== Torin2 versus vehicle in human HMC3 microglial cells (rows 1–174 of 2443) ==

Human HMC3 microglial cells were treated with Torin2 or with DMSO vehicle for 24 hours. Torin2 is an ATP-competitive inhibitor of the mTOR kinase and blocks both mTORC1 and mTORC2. These complexes drive protein synthesis and cell growth and suppress autophagy.

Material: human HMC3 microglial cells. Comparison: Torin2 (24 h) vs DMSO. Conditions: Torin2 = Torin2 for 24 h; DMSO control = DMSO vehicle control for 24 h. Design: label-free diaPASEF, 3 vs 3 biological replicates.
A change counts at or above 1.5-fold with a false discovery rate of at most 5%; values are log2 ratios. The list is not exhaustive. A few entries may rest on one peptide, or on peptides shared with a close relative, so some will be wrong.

Of 7918 proteins tested, 1161 were higher and 1282 lower in “Torin2” than in “DMSO control”.

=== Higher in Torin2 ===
{"gene": "MFAP3", "log2_fold_change": "+3.0", "consistent_replicates": "3/3", "q": "2e-05"}
{"gene": "BST2", "log2_fold_change": "+3.0", "consistent_replicates": "3/3", "q": "3e-05"}
{"gene": "BMP1", "log2_fold_change": "+2.9", "consistent_replicates": "3/3", "q": "8e-06"}
{"gene": "CLK1/CLK4", "log2_fold_change": "+2.8", "consistent_replicates": "3/3", "q": "4e-06"}
{"gene": "MOSPD1", "log2_fold_change": "+2.7", "consistent_replicates": "3/3", "q": 0.0003}
{"gene": "PLAU", "log2_fold_change": "+2.7", "consistent_replicates": "3/3", "q": "4e-05"}
{"gene": "BSCL2", "log2_fold_change": "+2.6", "consistent_replicates": "3/3", "q": "1e-05"}
{"gene": "SEMA3F", "log2_fold_change": "+2.6", "consistent_replicates": "3/3", "q": "6e-05"}
{"gene": "IFITM1/IFITM3/IFITM2", "log2_fold_change": "+2.5", "consistent_replicates": "3/3", "q": "4e-06"}
{"gene": "IFIT2", "log2_fold_change": "+2.5", "consistent_replicates": "3/3", "q": "7e-05"}
{"gene": "CXorf38", "log2_fold_change": "+2.5", "consistent_replicates": "3/3", "q": 0.0009}
{"gene": "ATF3", "log2_fold_change": "+2.5", "consistent_replicates": "3/3", "q": 0.0001}
{"gene": "IFIT3", "log2_fold_change": "+2.4", "consistent_replicates": "3/3", "q": "2e-05"}
{"gene": "CEP95", "log2_fold_change": "+2.4", "consistent_replicates": "3/3", "q": 0.002}
{"gene": "WHAMM", "log2_fold_change": "+2.3", "consistent_replicates": "3/3", "q": "3e-05"}
{"gene": "ZSCAN23", "log2_fold_change": "+2.3", "consistent_replicates": "3/3", "q": 0.004}
{"gene": "CNTNAP3", "log2_fold_change": "+2.3", "consistent_replicates": "3/3", "q": "2e-05"}
{"gene": "CLDN12", "log2_fold_change": "+2.3", "consistent_replicates": "3/3", "q": 0.0008}
{"gene": "NDUFC1", "log2_fold_change": "+2.3", "consistent_replicates": "3/3", "q": 0.009}
{"gene": "MLPH", "log2_fold_change": "+2.2", "consistent_replicates": "3/3", "q": "7e-05"}
{"gene": "ITM2B", "log2_fold_change": "+2.2", "consistent_replicates": "3/3", "q": "1e-05"}
{"gene": "IFITM3", "log2_fold_change": "+2.2", "consistent_replicates": "3/3", "q": "8e-06"}
{"gene": "GATA6", "log2_fold_change": "+2.2", "consistent_replicates": "3/3", "q": 0.002}
{"gene": "SLC35F5", "log2_fold_change": "+2.2", "consistent_replicates": "3/3", "q": "1e-05"}
{"gene": "SDHAF4", "log2_fold_change": "+2.2", "consistent_replicates": "3/3", "q": 0.0009}
{"gene": "SORBS2", "log2_fold_change": "+2.1", "consistent_replicates": "3/3", "q": "4e-05"}
{"gene": "SMURF1", "log2_fold_change": "+2.1", "consistent_replicates": "3/3", "q": "1e-05"}
{"gene": "ABHD2", "log2_fold_change": "+2.1", "consistent_replicates": "3/3", "q": 0.0001}
{"gene": "TSPAN5", "log2_fold_change": "+2.1", "consistent_replicates": "3/3", "q": 0.0004}
{"gene": "RNF149", "log2_fold_change": "+2.1", "consistent_replicates": "3/3", "q": "4e-06"}
{"gene": "C9JQL5", "log2_fold_change": "+2.0", "consistent_replicates": "3/3", "q": "3e-05"}
{"gene": "SLC41A1", "log2_fold_change": "+2.0", "consistent_replicates": "3/3", "q": 0.01}
{"gene": "H2BC5", "log2_fold_change": "+2.0", "consistent_replicates": "3/3", "q": 0.001}
{"gene": "SEMA3C", "log2_fold_change": "+2.0", "consistent_replicates": "3/3", "q": "8e-05"}
{"gene": "LRIG2", "log2_fold_change": "+2.0", "consistent_replicates": "3/3", "q": "6e-06"}
{"gene": "OXLD1", "log2_fold_change": "+2.0", "consistent_replicates": "3/3", "q": 0.03}
{"gene": "IFNGR1", "log2_fold_change": "+2.0", "consistent_replicates": "3/3", "q": 0.0003}
{"gene": "SLC35A2", "log2_fold_change": "+2.0", "consistent_replicates": "3/3", "q": "9e-05"}
{"gene": "ALPL", "log2_fold_change": "+2.0", "consistent_replicates": "3/3", "q": 0.0009}
{"gene": "SHISA2", "log2_fold_change": "+2.0", "consistent_replicates": "3/3", "q": "3e-05"}
{"gene": "TMEM51", "log2_fold_change": "+1.9", "consistent_replicates": "3/3", "q": "5e-05"}
{"gene": "LAPTM4A", "log2_fold_change": "+1.9", "consistent_replicates": "3/3", "q": 0.001}
{"gene": "ANGPTL2", "log2_fold_change": "+1.9", "consistent_replicates": "3/3", "q": 0.0004}
{"gene": "ZBTB38", "log2_fold_change": "+1.9", "consistent_replicates": "3/3", "q": "2e-06"}
{"gene": "CLK4", "log2_fold_change": "+1.9", "consistent_replicates": "3/3", "q": "2e-05"}
{"gene": "NPC1", "log2_fold_change": "+1.9", "consistent_replicates": "3/3", "q": "2e-07"}
{"gene": "SMIM29", "log2_fold_change": "+1.9", "consistent_replicates": "3/3", "q": "9e-05"}
{"gene": "SCYL3", "log2_fold_change": "+1.9", "consistent_replicates": "3/3", "q": 0.02}
{"gene": "SERPINE2", "log2_fold_change": "+1.9", "consistent_replicates": "3/3", "q": "1e-05"}
{"gene": "BTD", "log2_fold_change": "+1.8", "consistent_replicates": "3/3", "q": "4e-05"}
{"gene": "ABCA1", "log2_fold_change": "+1.8", "consistent_replicates": "3/3", "q": "6e-05"}
{"gene": "TMCC3", "log2_fold_change": "+1.8", "consistent_replicates": "3/3", "q": 0.001}
{"gene": "TP53INP2", "log2_fold_change": "+1.8", "consistent_replicates": "3/3", "q": 0.0002}
{"gene": "ZNF276", "log2_fold_change": "+1.8", "consistent_replicates": "3/3", "q": 0.001}
{"gene": "TMEM44", "log2_fold_change": "+1.8", "consistent_replicates": "3/3", "q": "4e-05"}
{"gene": "KLF3", "log2_fold_change": "+1.8", "consistent_replicates": "3/3", "q": 0.0001}
{"gene": "ALDH2/ALDH1B1/ALDH1A3", "log2_fold_change": "+1.8", "consistent_replicates": "3/3", "q": "8e-06"}
{"gene": "SLC26A2", "log2_fold_change": "+1.8", "consistent_replicates": "3/3", "q": 0.0003}
{"gene": "TNFRSF1A", "log2_fold_change": "+1.8", "consistent_replicates": "3/3", "q": 0.01}
{"gene": "MDGA1", "log2_fold_change": "+1.8", "consistent_replicates": "3/3", "q": "4e-05"}
{"gene": "SMDT1", "log2_fold_change": "+1.8", "consistent_replicates": "3/3", "q": "7e-06"}
{"gene": "GNB1/GNB2/GNB4", "log2_fold_change": "+1.7", "consistent_replicates": "3/3", "q": 0.0003}
{"gene": "MT-ATP6", "log2_fold_change": "+1.7", "consistent_replicates": "3/3", "q": 0.002}
{"gene": "MT-CO3", "log2_fold_change": "+1.7", "consistent_replicates": "3/3", "q": "1e-05"}
{"gene": "WDR91", "log2_fold_change": "+1.7", "consistent_replicates": "3/3", "q": "6e-06"}
{"gene": "RNF167", "log2_fold_change": "+1.7", "consistent_replicates": "3/3", "q": "8e-05"}
{"gene": "RNF13", "log2_fold_change": "+1.7", "consistent_replicates": "3/3", "q": 0.0003}
{"gene": "RGPD1/RGPD2", "log2_fold_change": "+1.7", "consistent_replicates": "2/2", "q": 0.03}
{"gene": "HMGN3", "log2_fold_change": "+1.7", "consistent_replicates": "3/3", "q": 0.008}
{"gene": "CHCHD4", "log2_fold_change": "+1.7", "consistent_replicates": "3/3", "q": 0.0001}
{"gene": "COQ5", "log2_fold_change": "+1.7", "consistent_replicates": "3/3", "q": "2e-05"}
{"gene": "PLEKHB2", "log2_fold_change": "+1.7", "consistent_replicates": "3/3", "q": 0.0002}
{"gene": "LAMTOR4", "log2_fold_change": "+1.7", "consistent_replicates": "3/3", "q": "3e-05"}
{"gene": "TMEM243", "log2_fold_change": "+1.7", "consistent_replicates": "3/3", "q": 0.001}
{"gene": "SQSTM1", "log2_fold_change": "+1.7", "consistent_replicates": "3/3", "q": "2e-06"}
{"gene": "RAB9A/RAB9B", "log2_fold_change": "+1.7", "consistent_replicates": "3/3", "q": "7e-06"}
{"gene": "CD47", "log2_fold_change": "+1.7", "consistent_replicates": "3/3", "q": "1e-05"}
{"gene": "TMEM115", "log2_fold_change": "+1.7", "consistent_replicates": "3/3", "q": 0.0003}
{"gene": "FAM200B", "log2_fold_change": "+1.7", "consistent_replicates": "3/3", "q": 0.04}
{"gene": "MRM1", "log2_fold_change": "+1.7", "consistent_replicates": "3/3", "q": "9e-07"}
{"gene": "PHETA1", "log2_fold_change": "+1.7", "consistent_replicates": "2/2", "q": 0.04}
{"gene": "SYPL1", "log2_fold_change": "+1.7", "consistent_replicates": "3/3", "q": "6e-06"}
{"gene": "COQ8A", "log2_fold_change": "+1.7", "consistent_replicates": "3/3", "q": "5e-06"}

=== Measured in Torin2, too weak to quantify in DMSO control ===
{"gene": "TLL1", "replicates_detected": "3/3"}
{"gene": "CYP1B1", "replicates_detected": "3/3"}
{"gene": "MX1/MX2", "replicates_detected": "3/3"}
{"gene": "STX1A", "replicates_detected": "3/3"}
{"gene": "IFI6", "replicates_detected": "3/3"}

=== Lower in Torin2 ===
{"gene_name": "COL1A2", "log2_fold_change": -4.4, "consistent_replicates": "3/3", "q": "6e-08"}
{"gene_name": "COL1A1", "log2_fold_change": -4.0, "consistent_replicates": "3/3", "q": "1e-09"}
{"gene_name": "IGFBP3", "log2_fold_change": -3.7, "consistent_replicates": "2/2", "q": 0.0007}
{"gene_name": "COL18A1", "log2_fold_change": -3.2, "consistent_replicates": "3/3", "q": "9e-07"}
{"gene_name": "COL5A1", "log2_fold_change": -3.2, "consistent_replicates": "3/3", "q": "3e-07"}
{"gene_name": "SSBP2/SSBP4/SSBP3", "log2_fold_change": -3.2, "consistent_replicates": "2/2", "q": 0.01}
{"gene_name": "DUSP14", "log2_fold_change": -3.1, "consistent_replicates": "2/2", "q": "6e-05"}
{"gene_name": "HCN2", "log2_fold_change": -2.7, "consistent_replicates": "2/2", "q": 0.004}
{"gene_name": "KISS1", "log2_fold_change": -2.7, "consistent_replicates": "3/3", "q": "4e-05"}
{"gene_name": "COL11A1", "log2_fold_change": -2.7, "consistent_replicates": "3/3", "q": "4e-06"}
{"gene_name": "CD302", "log2_fold_change": -2.5, "consistent_replicates": "3/3", "q": "2e-05"}
{"gene_name": "NEU1", "log2_fold_change": -2.5, "consistent_replicates": "3/3", "q": "2e-07"}
{"gene_name": "KMT5A", "log2_fold_change": -2.5, "consistent_replicates": "3/3", "q": 0.0003}
{"gene_name": "PTS", "log2_fold_change": -2.4, "consistent_replicates": "3/3", "q": 0.002}
{"gene_name": "ANTKMT", "log2_fold_change": -2.3, "consistent_replicates": "3/3", "q": "4e-05"}
{"gene_name": "CCN2", "log2_fold_change": -2.3, "consistent_replicates": "3/3", "q": "3e-07"}
{"gene_name": "PABIR1", "log2_fold_change": -2.3, "consistent_replicates": "2/2", "q": 0.001}
{"gene_name": "CPA4", "log2_fold_change": -2.3, "consistent_replicates": "3/3", "q": "9e-07"}
{"gene_name": "CCN1", "log2_fold_change": -2.3, "consistent_replicates": "3/3", "q": "3e-07"}
{"gene_name": "NCOA1", "log2_fold_change": -2.2, "consistent_replicates": "3/3", "q": 0.0002}
{"gene_name": "ACAP1", "log2_fold_change": -2.2, "consistent_replicates": "3/3", "q": "2e-05"}
{"gene_name": "TLE4", "log2_fold_change": -2.2, "consistent_replicates": "3/3", "q": 0.0003}
{"gene_name": "WDR54", "log2_fold_change": -2.1, "consistent_replicates": "3/3", "q": "6e-05"}
{"gene_name": "SHKBP1", "log2_fold_change": -2.1, "consistent_replicates": "3/3", "q": 0.004}
{"gene_name": "CLGN/CANX", "log2_fold_change": -2.0, "consistent_replicates": "3/3", "q": 0.006}
{"gene_name": "HAS1", "log2_fold_change": -2.0, "consistent_replicates": "3/3", "q": 0.0003}
{"gene_name": "ZHX3", "log2_fold_change": -2.0, "consistent_replicates": "3/3", "q": "5e-05"}
{"gene_name": "FSTL1", "log2_fold_change": -2.0, "consistent_replicates": "3/3", "q": "9e-07"}
{"gene_name": "CSNK1E", "log2_fold_change": -2.0, "consistent_replicates": "3/3", "q": "1e-05"}
{"gene_name": "COP1", "log2_fold_change": -2.0, "consistent_replicates": "2/2", "q": 0.003}
{"gene_name": "MEA1", "log2_fold_change": -2.0, "consistent_replicates": "3/3", "q": "6e-05"}
{"gene_name": "RNF10", "log2_fold_change": -1.9, "consistent_replicates": "3/3", "q": 0.002}
{"gene_name": "DNAJC15", "log2_fold_change": -1.9, "consistent_replicates": "3/3", "q": 0.0001}
{"gene_name": "PHLDA2", "log2_fold_change": -1.9, "consistent_replicates": "3/3", "q": 0.0005}
{"gene_name": "BRF1", "log2_fold_change": -1.9, "consistent_replicates": "2/2", "q": 0.008}
{"gene_name": "DLG5", "log2_fold_change": -1.9, "consistent_replicates": "3/3", "q": 0.003}
{"gene_name": "TUT4", "log2_fold_change": -1.9, "consistent_replicates": "3/3", "q": "7e-05"}
{"gene_name": "FOXK1", "log2_fold_change": -1.9, "consistent_replicates": "3/3", "q": "5e-06"}
{"gene_name": "TSPYL4", "log2_fold_change": -1.9, "consistent_replicates": "3/3", "q": 0.006}
{"gene_name": "FUOM", "log2_fold_change": -1.9, "consistent_replicates": "3/3", "q": 0.003}
{"gene_name": "TLK1", "log2_fold_change": -1.9, "consistent_replicates": "3/3", "q": 0.01}
{"gene_name": "BTF3", "log2_fold_change": -1.8, "consistent_replicates": "3/3", "q": "4e-06"}
{"gene_name": "RBPMS2/RBPMS", "log2_fold_change": -1.8, "consistent_replicates": "3/3", "q": "5e-05"}
{"gene_name": "RNF115", "log2_fold_change": -1.8, "consistent_replicates": "2/2", "q": 0.002}
{"gene_name": "ZBTB18", "log2_fold_change": -1.8, "consistent_replicates": "2/2", "q": 0.01}
{"gene_name": "HMGCS1", "log2_fold_change": -1.8, "consistent_replicates": "3/3", "q": 0.0003}
{"gene_name": "NOTCH3", "log2_fold_change": -1.8, "consistent_replicates": "3/3", "q": 0.0001}
{"gene_name": "SAAL1", "log2_fold_change": -1.8, "consistent_replicates": "3/3", "q": "2e-05"}
{"gene_name": "CREG1", "log2_fold_change": -1.8, "consistent_replicates": "3/3", "q": "4e-05"}
{"gene_name": "UBE2H", "log2_fold_change": -1.8, "consistent_replicates": "3/3", "q": "2e-05"}
{"gene_name": "PPARD", "log2_fold_change": -1.8, "consistent_replicates": "3/3", "q": 0.003}
{"gene_name": "TLE5", "log2_fold_change": -1.8, "consistent_replicates": "3/3", "q": 0.003}
{"gene_name": "ARK2N", "log2_fold_change": -1.7, "consistent_replicates": "3/3", "q": 0.0003}
{"gene_name": "UNC93B1", "log2_fold_change": -1.7, "consistent_replicates": "3/3", "q": 0.002}
{"gene_name": "ADAMTS2", "log2_fold_change": -1.7, "consistent_replicates": "3/3", "q": 0.003}
{"gene_name": "AMY2A", "log2_fold_change": -1.7, "consistent_replicates": "2/2", "q": 0.05}
{"gene_name": "PJA2", "log2_fold_change": -1.7, "consistent_replicates": "3/3", "q": 0.0006}
{"gene_name": "SMUG1", "log2_fold_change": -1.7, "consistent_replicates": "3/3", "q": 0.005}
{"gene_name": "TPM2/TPM1", "log2_fold_change": -1.7, "consistent_replicates": "3/3", "q": "3e-05"}
{"gene_name": "RRM2", "log2_fold_change": -1.7, "consistent_replicates": "3/3", "q": "4e-06"}
{"gene_name": "OCM2/OCM", "log2_fold_change": -1.7, "consistent_replicates": "2/2", "q": 0.0008}
{"gene_name": "MAGED1", "log2_fold_change": -1.7, "consistent_replicates": "3/3", "q": "6e-05"}
{"gene_name": "MTMR6", "log2_fold_change": -1.7, "consistent_replicates": "3/3", "q": 0.001}
{"gene_name": "INHBB", "log2_fold_change": -1.7, "consistent_replicates": "3/3", "q": 0.0001}
{"gene_name": "MINDY3", "log2_fold_change": -1.7, "consistent_replicates": "3/3", "q": 0.009}
{"gene_name": "DYNC2I2", "log2_fold_change": -1.7, "consistent_replicates": "3/3", "q": 0.003}
{"gene_name": "AGRN", "log2_fold_change": -1.7, "consistent_replicates": "3/3", "q": "8e-06"}
{"gene_name": "CDC42EP3", "log2_fold_change": -1.7, "consistent_replicates": "3/3", "q": "8e-06"}
{"gene_name": "ATG2B", "log2_fold_change": -1.7, "consistent_replicates": "3/3", "q": 0.02}
{"gene_name": "SMAD2", "log2_fold_change": -1.7, "consistent_replicates": "3/3", "q": 0.002}
{"gene_name": "NACC1", "log2_fold_change": -1.7, "consistent_replicates": "3/3", "q": 0.001}
{"gene_name": "MAGED4/MAGED1", "log2_fold_change": -1.6, "consistent_replicates": "3/3", "q": 0.006}
{"gene_name": "PJA1", "log2_fold_change": -1.6, "consistent_replicates": "3/3", "q": 0.003}
{"gene_name": "CUEDC2", "log2_fold_change": -1.6, "consistent_replicates": "2/2", "q": 0.03}
{"gene_name": "WWTR1", "log2_fold_change": -1.6, "consistent_replicates": "3/3", "q": 0.0001}
{"gene_name": "AHCYL2", "log2_fold_change": -1.6, "consistent_replicates": "3/3", "q": 0.003}
{"gene_name": "FIRRM", "log2_fold_change": -1.6, "consistent_replicates": "2/2", "q": 0.005}
{"gene_name": "SVBP", "log2_fold_change": -1.6, "consistent_replicates": "3/3", "q": 0.008}
{"gene_name": "AMPH", "log2_fold_change": -1.6, "consistent_replicates": "3/3", "q": 0.002}
{"gene_name": "FOXK2", "log2_fold_change": -1.6, "consistent_replicates": "3/3", "q": "4e-06"}
{"gene_name": "DCPS", "log2_fold_change": -1.6, "consistent_replicates": "3/3", "q": "8e-05"}
{"gene_name": "ECE1", "log2_fold_change": -1.6, "consistent_replicates": "3/3", "q": "1e-06"}
{"gene_name": "SKP2", "log2_fold_change": -1.6, "consistent_replicates": "3/3", "q": 0.0001}

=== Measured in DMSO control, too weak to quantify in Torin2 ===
{"gene": "EGR1", "replicates_detected": "3/3"}
{"gene": "NACC2/NACC1", "replicates_detected": "3/3"}
{"gene": "COL4A5", "replicates_detected": "3/3"}

Interferon-stimulated proteins are higher after Torin2, including IFIT2, IFIT3, IFITM proteins and BST2, and MX1 and IFI6 were detected only in treated cells. Collagens I, V, XI and XVIII, IGFBP3, CCN1 and CCN2 are strongly reduced, consistent with lower synthesis of secreted matrix proteins when mTOR signalling is blocked.